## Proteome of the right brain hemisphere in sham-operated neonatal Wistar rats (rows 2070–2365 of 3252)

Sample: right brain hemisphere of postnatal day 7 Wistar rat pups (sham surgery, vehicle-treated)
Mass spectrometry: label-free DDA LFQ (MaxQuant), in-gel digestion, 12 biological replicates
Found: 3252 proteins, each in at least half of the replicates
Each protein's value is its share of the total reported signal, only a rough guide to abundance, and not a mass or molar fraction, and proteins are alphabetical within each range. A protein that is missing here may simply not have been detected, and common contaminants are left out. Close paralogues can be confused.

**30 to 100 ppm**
Gene or accession	Protein id	Protein
Acbd3	Q7TNY6	Golgi resident protein GCP60
Adcy5	Q04400	Adenylate cyclase type 5
Ap2s1	P62744	AP-2 complex subunit sigma
Arl2	O08697	ADP-ribosylation factor-like protein 2
Brinp1	Q925T8	BMP/retinoic acid-inducible neural-specific protein 1
Chmp5	Q4QQV8	Charged multivesicular body protein 5
Cyth2	P63035	Cytohesin-2
Dhx36	D4A2Z8	ATP-dependent DNA/RNA helicase DHX36
Fam3c	Q810F4	Protein FAM3C
Fam98a	Q5FWT1	Protein FAM98A
Fbl	P22509	rRNA 2'-O-methyltransferase fibrillarin
Gabarapl2	P60522	Gamma-aminobutyric acid receptor-associated protein-like 2
Gga3	A0A0G2JV04	ADP-ribosylation factor-binding protein GGA3
Golga2	Q62839	Golgin subfamily A member 2
Grip1	P97879	Glutamate receptor-interacting protein 1
Hdhd2	Q6AYR6	Haloacid dehalogenase-like hydrolase domain-containing protein 2
Hmox2	P23711	Heme oxygenase 2
Hpx	P20059	Hemopexin
Hras	P20171	GTPase HRas
Hsdl2	Q4V8F9	Hydroxysteroid dehydrogenase-like protein 2
Jup	Q6P0K8	Junction plakoglobin
Lpcat1	Q1HAQ0	Lysophosphatidylcholine acyltransferase 1
Map7d2	D4A4L4	MAP7 domain-containing protein 2
Naa25	Q6QI44	N-alpha-acetyltransferase 25, NatB auxiliary subunit
NP_001011959.2	NP_001011959.2	lysosomal protective protein precursor
NP_001029301.1	NP_001029301.1	translocation protein SEC62
NP_001032170.2	NP_001032170.2	A-kinase anchor protein 9
NP_001037756.1	NP_001037756.1	splicing factor U2AF 35 kDa subunit
NP_001041371.2	NP_001041371.2	mitotic checkpoint protein BUB3
NP_001099472.1	NP_001099472.1	DNA-directed RNA polymerase II subunit RPB2
NP_001101904.1	NP_001101904.1	ferrochelatase, mitochondrial
NP_001102164.1	NP_001102164.1	dnaJ homolog subfamily C member 11
NP_001102259.2	NP_001102259.2	exportin-5
NP_001102366.1	NP_001102366.1	glutaryl-CoA dehydrogenase, mitochondrial
NP_001102457.1	NP_001102457.1	GTP-binding protein Di-Ras1
NP_001121664.1	NP_001121664.1	E3 ubiquitin-protein ligase KCMF1
NP_001129321.1	NP_001129321.1	serine/threonine-protein phosphatase 6 regulatory subunit 1
NP_001162586.1	NP_001162586.1	trafficking protein particle complex subunit 11
NP_001166825.1	NP_001166825.1	armadillo repeat-containing protein 8
NP_001178557.1	NP_001178557.1	teneurin-4
NP_036696.2	NP_036696.2	vitamin D-binding protein precursor
NP_445764.1	NP_445764.1	lipoamide acyltransferase component of branched-chain alpha-keto acid dehydrogenase complex, mitochondrial
Nudt3	Q566C7	Diphosphoinositol polyphosphate phosphohydrolase 1
Pdpk1	O55173	3-phosphoinositide-dependent protein kinase 1
Pds5b	Q6TRW4	Sister chromatid cohesion protein PDS5 homolog B
Pelo	Q5XIP1	Protein pelota homolog
Pgam5	Q562B5	Serine/threonine-protein phosphatase PGAM5, mitochondrial
Plcd1	P10688	1-phosphatidylinositol 4,5-bisphosphate phosphodiesterase delta-1
Ppm1f	Q9WVR7	Protein phosphatase 1F
Ptgr2	Q5BK81	Prostaglandin reductase 2
Rab4a	P05714	Ras-related protein Rab-4A
Rasa1	P50904	Ras GTPase-activating protein 1
Rasgrf1	P28818	Ras-specific guanine nucleotide-releasing factor 1
Sec13	Q5XFW8	Protein SEC13 homolog
Setd3	G3V6U9	Actin-histidine N-methyltransferase
Sparc	P16975	SPARC
Srprb	Q4FZX7	Signal recognition particle receptor subunit beta
Ssr4	Q07984	Translocon-associated protein subunit delta
Stoml2	Q4FZT0	Stomatin-like protein 2, mitochondrial
Tagln2	Q5XFX0	Transgelin-2
Tmem30a	Q6AY41	Cell cycle control protein 50A
Trim9	Q91ZY8	E3 ubiquitin-protein ligase TRIM9
Twf1	Q5RJR2	Twinfilin-1
Ube2z	Q3B7D1	Ubiquitin-conjugating enzyme E2 Z
Usp4	B2GUZ1	Ubiquitin carboxyl-terminal hydrolase 4
Vps26a	Q6AY86	Vacuolar protein sorting-associated protein 26A
Wdr6	Q5XFW6	tRNA (34-2'-O)-methyltransferase regulator WDR6
XP_003748854.1	XP_003748854.1	mitochondrial import inner membrane translocase subunit TIM50
XP_006232643.1	XP_006232643.1	tropomyosin alpha-3 chain isoform X12
XP_006237591.1	XP_006237591.1	heme-binding protein 1 isoform X1
XP_006245252.1	XP_006245252.1	WD repeat and FYVE domain-containing protein 1 isoform X1
XP_006246530.1	XP_006246530.1	protein flightless-1 homolog isoform X1
XP_008770827.1	XP_008770827.1	polypeptide N-acetylgalactosaminyltransferase 2 isoform X5
XP_017452470.1	XP_017452470.1	seizure protein 6 homolog isoform X4
XP_038940258.1	XP_038940258.1	ran-binding protein 3 isoform X6
XP_038949302.1	XP_038949302.1	protocadherin-9 isoform X10
XP_038950445.1	XP_038950445.1	teneurin-3 isoform X9
XP_038950554.1	XP_038950554.1	SURP and G-patch domain-containing protein 2 isoform X1
XP_038951994.1	XP_038951994.1	ras suppressor protein 1 isoform X5
XP_038952868.1	XP_038952868.1	myotubularin-related protein 1 isoform X6
XP_038954525.1	XP_038954525.1	E3 SUMO-protein ligase RanBP2 isoform X1
XP_038958026.1	XP_038958026.1	TBC domain-containing protein kinase-like protein isoform X2
XP_038959381.1	XP_038959381.1	60S ribosomal protein L36-like
XP_038963531.1	XP_038963531.1	F-box only protein 41 isoform X1

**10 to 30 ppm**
Gene or accession	Protein
Abhd16a	Phosphatidylserine lipase ABHD16A
Acadm	Medium-chain specific acyl-CoA dehydrogenase, mitochondrial
Adcy2	Adenylate cyclase type 2
Alad	Delta-aminolevulinic acid dehydratase
Apob	Apolipoprotein B-100
Arfip2	Arfaptin-2
Arglu1	Arginine and glutamate-rich protein 1
Armcx3	Armadillo repeat-containing X-linked protein 3
Asap1	Arf-GAP with SH3 domain, ANK repeat and PH domain-containing protein 1
Asl	Argininosuccinate lyase
Atg7	Ubiquitin-like modifier-activating enzyme ATG7
Bckdha	2-oxoisovalerate dehydrogenase subunit alpha, mitochondrial
Bckdhb	2-oxoisovalerate dehydrogenase subunit beta, mitochondrial
Bpnt2	Golgi-resident adenosine 3',5'-bisphosphate 3'-phosphatase
Camk1	Calcium/calmodulin-dependent protein kinase type 1
Chid1	Chitinase domain-containing protein 1
Chkb	Choline/ethanolamine kinase
Clic1	Chloride intracellular channel protein 1
Cox5b	Cytochrome c oxidase subunit 5B, mitochondrial
Cox6c2	Cytochrome c oxidase subunit 6C-2
Cpsf7	Cleavage and polyadenylation specificity factor subunit 7
Crtc1	CREB-regulated transcription coactivator 1
Ctps2	CTP synthase 2
Dcakd	Dephospho-CoA kinase domain-containing protein
Ddx46	Probable ATP-dependent RNA helicase DDX46
Dlgap4	Disks large-associated protein 4
Dnajc10	DnaJ homolog subfamily C member 10
Dnajc8	DnaJ homolog subfamily C member 8
Doc2a	Double C2-like domain-containing protein alpha
Eif2b4	Translation initiation factor eIF2B subunit delta
Eif6	Eukaryotic translation initiation factor 6
Eipr1	EARP and GARP complex-interacting protein 1
Entpd2	Ectonucleoside triphosphate diphosphohydrolase 2
Erlin2	Erlin-2
Ero1a	ERO1-like protein alpha
Faf1	FAS-associated factor 1
Fat3	Protocadherin Fat 3
Fbxo7	F-box only protein 7
Fhl1	Four and a half LIM domains protein 1
Fis1	Mitochondrial fission 1 protein
Fmr1	Fragile X messenger ribonucleoprotein 1
Fxyd7	FXYD domain-containing ion transport regulator 7
Gipc1	PDZ domain-containing protein GIPC1
Git2	ARF GTPase-activating protein GIT2
Glrx	Glutaredoxin-1
Gna12	Guanine nucleotide-binding protein subunit alpha-12
Grin2b	Glutamate receptor ionotropic, NMDA 2B
Gsta5	Glutathione S-transferase alpha-5
Gstz1	Maleylacetoacetate isomerase
Jpt1	Jupiter microtubule associated homolog 1
M6pr	Cation-dependent mannose-6-phosphate receptor
Macroh2a1	Core histone macro-H2A.1
Manf	Mesencephalic astrocyte-derived neurotrophic factor
Mlec	Malectin
Mpc2	Mitochondrial pyruvate carrier 2
Mvk	Mevalonate kinase
NP_001009685.1	developmentally-regulated GTP-binding protein 1
NP_001009688.1	THUMP domain-containing protein 1
NP_001012027.1	antithrombin-III precursor
NP_001012193.1	retinol dehydrogenase 11 precursor
NP_001013109.2	non-lysosomal glucosylceramidase
NP_001013875.1	hemoglobin alpha, adult chain 3
NP_001017499.1	sec1 family domain-containing protein 2
NP_001020140.2	uncharacterized protein C7orf43 homolog
NP_001020909.1	serine/arginine-rich splicing factor 10
NP_001032734.1	ras-related protein Rab-2B
NP_001041334.1	rho GTPase-activating protein 5
NP_001094293.1	WD repeat-containing protein 44
NP_001094445.2	vacuolar protein sorting-associated protein 13A
NP_001099273.2	stromal cell-derived factor 2 precursor
NP_001099349.1	rho GTPase-activating protein 31
NP_001099493.2	endoplasmic reticulum lectin 1 precursor
NP_001099525.2	probable E3 ubiquitin-protein ligase MYCBP2
NP_001099909.1	long-chain fatty acid transport protein 3 precursor
NP_001100010.2	GPI transamidase component PIG-T precursor
NP_001100069.1	serine protease HTRA2, mitochondrial
NP_001100077.1	podocalyxin-like protein 2 precursor
NP_001100421.1	cullin-4B
NP_001100776.1	armadillo repeat-containing protein 6
NP_001100790.1	proline synthase co-transcribed bacterial homolog protein
NP_001101332.1	cytosolic 5-nucleotidase 3A
NP_001101670.1	tubulin-specific chaperone C
NP_001101773.1	protein sidekick-2
NP_001101948.1	tetratricopeptide repeat protein 9B
NP_001101984.1	ankyrin repeat domain-containing protein 13D
NP_001102056.1	reticulocalbin-1 precursor
NP_001102266.2	zinc transporter ZIP10 precursor
NP_001102282.1	UBX domain-containing protein 6
NP_001102290.2	alpha-galactosidase A
NP_001102954.1	myosin light polypeptide 6
NP_001107226.1	glyoxylate reductase/hydroxypyruvate reductase
NP_001128202.1	galectin-related protein
NP_001128479.1	nuclear receptor-binding protein 2
NP_001128480.1	polyadenylate-binding protein 2
NP_001164071.1	myosin-11
NP_001166847.1	dual specificity protein phosphatase 3
NP_001171543.1	E3 ubiquitin-protein ligase UBR1
NP_001178000.1	MAP/microtubule affinity-regulating kinase 4
NP_001178530.1	signal peptidase complex subunit 2
NP_001178694.1	protein argonaute-1 isoform 1
NP_001291219.1	protein HID1
NP_036739.2	neurofilament heavy polypeptide
NP_036888.2	cation-independent mannose-6-phosphate receptor precursor
NP_062242.2	inter-alpha-trypsin inhibitor heavy chain H4 precursor
NP_113771.2	structural maintenance of chromosomes protein 3
NP_445963.2	F-box only protein 2
NP_446155.1	dual specificity mitogen-activated protein kinase kinase 6
NP_446253.2	SEC14-like protein 2
NP_446262.3	synaptosomal-associated protein 29
NP_997671.1	prefoldin subunit 6
Nucb2	Nucleobindin-2
Nup93	Nuclear pore complex protein Nup93
Pdcd6	Programmed cell death protein 6
Pgrmc2	Membrane-associated progesterone receptor component 2
Pi4ka	Phosphatidylinositol 4-kinase alpha
Pitpnb	Phosphatidylinositol transfer protein beta isoform
Plg	Plasminogen
Pnpla8	Calcium-independent phospholipase A2-gamma
Ppp1r12a	Protein phosphatase 1 regulatory subunit 12A
Ppp1r9a	Neurabin-1
Ppp2cb	Serine/threonine-protein phosphatase 2A catalytic subunit beta isoform
Ppp3r1	Calcineurin subunit B type 1
Ralgapa1	Ral GTPase-activating protein subunit alpha-1
Rap2b	Ras-related protein Rap-2b
Rbm3	RNA-binding protein 3
Rheb	GTP-binding protein Rheb
Rpl35a	Large ribosomal subunit protein eL33
Scamp5	Secretory carrier-associated membrane protein 5
Scg3	Secretogranin-3
Selenbp1	Methanethiol oxidase
Slc25a46	Mitochondrial outer membrane protein SLC25A46
Slc44a2	Choline transporter-like protein 2
Slc4a10	Sodium-driven chloride bicarbonate exchanger
Slk	STE20-like serine/threonine-protein kinase
Snx16	Sorting nexin-16
Srsf6	Serine/arginine-rich splicing factor 6
Stambp	STAM-binding protein
Stmn3	Stathmin-3
Sub1	Activated RNA polymerase II transcriptional coactivator p15
Sumo2	Small ubiquitin-related modifier 2
Syt7	Synaptotagmin-7
Tcea1	Transcription elongation factor A protein 1
Tomm34	Mitochondrial import receptor subunit TOM34
Tomm40	Mitochondrial import receptor subunit TOM40 homolog
Top1	DNA topoisomerase 1
Tppp3	Tubulin polymerization-promoting protein family member 3
Trappc3	Trafficking protein particle complex subunit 3
Ttl	Tubulin--tyrosine ligase
Ube2v2	Ubiquitin-conjugating enzyme E2 variant 2
Ube4a	Ubiquitin conjugation factor E4 A
Ubqln1	Ubiquilin-1
Ubxn4	UBX domain-containing protein 4
Ufd1	Ubiquitin recognition factor in ER-associated degradation protein 1
Uqcrh	Cytochrome b-c1 complex subunit 6, mitochondrial
Vps35l	VPS35 endosomal protein-sorting factor-like
XP_001074743.2	protein SCAI isoform X1
XP_006228777.1	eukaryotic translation initiation factor 3 subunit K isoform X1
XP_006231272.1	glycine dehydrogenase (decarboxylating), mitochondrial isoform X1
XP_006231564.1	Golgi-specific brefeldin A-resistance guanine nucleotide exchange factor 1 isoform X8
XP_006233986.1	far upstream element-binding protein 3 isoform X4
XP_006236069.1	sorcin isoform X2
XP_006240499.1	ribosomal protein S6 kinase alpha-5 isoform X1
XP_006246305.1	protein transport protein Sec24A isoform X3
XP_006246583.1	epsin-2 isoform X1
XP_006246785.1	misshapen-like kinase 1 isoform X9
XP_006254524.1	trafficking protein particle complex subunit 8 isoform X2
XP_006255344.1	dnaJ homolog subfamily B member 1 isoform X1
XP_006257500.1	plastin-3 isoform X2
XP_008760399.1	anaphase-promoting complex subunit 1 isoform X1
XP_008762616.1	1-phosphatidylinositol 4,5-bisphosphate phosphodiesterase eta-2 isoform X3
XP_008764587.1	S phase cyclin A-associated protein in the endoplasmic reticulum isoform X4
XP_008770736.1	pyruvate dehydrogenase phosphatase regulatory subunit, mitochondrial isoform X1
XP_017450316.1	SCY1-like protein 2 isoform X3
XP_017450820.1	disco-interacting protein 2 homolog B isoform X2
XP_017451567.1	probable E3 ubiquitin-protein ligase HERC1 isoform X1
XP_017457768.2	constitutive coactivator of PPAR-gamma-like protein 2 isoform X1
XP_038934791.1	serine/threonine-protein phosphatase 6 regulatory subunit 2 isoform X1
XP_038934817.1	gamma-tubulin complex component 2 isoform X2
XP_038935830.1	protein canopy homolog 2 isoform X1
XP_038936206.1	protein phosphatase 1 regulatory subunit 29
XP_038937267.1	myotubularin-related protein 2 isoform X2
XP_038938338.1	immunoglobulin superfamily containing leucine-rich repeat protein 2
XP_038939093.1	inactive phospholipase C-like protein 2 isoform X1
XP_038939528.1	E3 ubiquitin-protein ligase HECW2 isoform X1
XP_038939640.1	E3 ubiquitin-protein ligase TRIP12 isoform X19
XP_038941933.1	rap1 GTPase-activating protein 2 isoform X10
XP_038946006.1	transducin beta-like protein 2 isoform X2
XP_038946430.1	microsomal glutathione S-transferase 3 isoform X1
XP_038948735.1	cytoplasmic polyadenylation element-binding protein 2 isoform X11
XP_038949336.1	RNA-binding protein 26 isoform X5
XP_038949970.1	von Willebrand factor A domain-containing protein 8 isoform X1
XP_038950202.1	calcium homeostasis endoplasmic reticulum protein isoform X4
XP_038952808.1	CUGBP Elav-like family member 4 isoform X1
XP_038953693.1	protein MTSS 2 isoform X6
XP_038953738.1	target of Myb protein 1 isoform X2
XP_038954481.1	1-acyl-sn-glycerol-3-phosphate acyltransferase gamma isoform X2
XP_038954860.1	1-acyl-sn-glycerol-3-phosphate acyltransferase alpha isoform X2
XP_038955321.1	melanoma-associated antigen D2 isoform X2
XP_038955986.1	transcription elongation factor A protein-like 5 isoform X2
XP_038955994.1	cleavage stimulation factor subunit 2 isoform X4
XP_038956424.1	sodium/hydrogen exchanger 6 isoform X1
XP_038957211.1	serine/threonine-protein kinase BRSK2 isoform X10
XP_038957572.1	adhesion G protein-coupled receptor L2 isoform X13
XP_038959563.1	protocadherin-10 isoform X3
XP_038961404.1	5-3 exoribonuclease 2 isoform X2
XP_038961901.1	N-chimaerin isoform X4
XP_038965376.1	sorting nexin-30 isoform X2
XP_038966294.1	pumilio homolog 1 isoform X1
XP_038968587.1	threonine--tRNA ligase 2, cytoplasmic isoform X1
XP_038969074.1	arf-GAP with SH3 domain, ANK repeat and PH domain-containing protein 2 isoform X4
XP_217313.6	ATP-dependent Clp protease proteolytic subunit, mitochondrial isoform X1
XP_345562.4	transcription factor BTF3 homolog 4 isoform X1